## Vwa1 (von Willebrand factor A domain-containing protein 1), Rattus norvegicus

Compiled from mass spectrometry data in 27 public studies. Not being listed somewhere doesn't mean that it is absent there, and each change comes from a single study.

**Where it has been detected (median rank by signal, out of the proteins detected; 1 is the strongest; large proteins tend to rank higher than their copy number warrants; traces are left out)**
bone marrow mesenchymal stromal cells; no. 720 of 7300 (1 study)
trigeminal ganglion; no. 630 of 4800 (1 study)
biotube graft; no. 920 of 1600 (1 study)
prostate; no. 1700 of 3900 (1 study)
cochlea; no. 1300 of 2000 (1 study)
heart left ventricle; no. 1800 of 3900 (1 study)
heart; no. 1900 of 4400 (7 studies, 1100 to 3700)
kidney; no. 2500 of 7300 (3 studies, 2400 to 3800)
glomerulus; no. 2500 of 6200 (1 study)
submandibular gland; no. 2300 of 4700 (1 study)
right ventricle; no. 2700 of 5300 (1 study)
spinal cord; no. 3100 of 6200 (3 studies, 1800 to 3900)
left atrium; no. 2900 of 5600 (1 study)
left ventricle; no. 2900 of 5400 (1 study)
lung; no. 2900 of 5100 (1 study)
cerebellar white matter; no. 2800 of 4900 (1 study)
neurointermediate lobe of pituitary; no. 3600 of 7400 (2 studies, 3200 to 4000)
right atrium; no. 3200 of 5700 (1 study)
cerebellum molecular layer; no. 3400 of 5100 (1 study)
hippocampus; no. 4700 of 8500 (2 studies, 4500 to 4900)

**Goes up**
MCAO with 7 days reperfusion vs sham [right cerebral cortex of adult rats]: 2x (n=4)

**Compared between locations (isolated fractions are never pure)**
tubules vs glomeruli, after ex vivo perifusion [Rattus norvegicus]: 5.9x lower (n=3)
lung vs kidney [Rattus norvegicus]: 1.5x lower (n=4)
testis vs kidney [Rattus norvegicus]: 2.4x lower (n=4)